**gatC, Aspartyl/glutamyl-tRNA(Asn/Gln) amidotransferase subunit C, Bordetella pertussis**

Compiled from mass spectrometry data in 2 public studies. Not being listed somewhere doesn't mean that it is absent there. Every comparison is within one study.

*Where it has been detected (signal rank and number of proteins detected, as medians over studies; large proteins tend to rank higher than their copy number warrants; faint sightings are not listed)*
- cultured cells | rank 530 of 1400 (1 study)

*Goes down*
- Bordetella pertussis Tohama I cultured in Steiner-Scholte medium; hfq deletion vs wild type, both in iron-replete medium: quantified only in WT iron-replete (n=4)
- Bordetella pertussis Tohama I cultured in Steiner-Scholte medium; iron-depleted vs iron-replete medium, wild type: quantified only in WT iron-replete (n=4)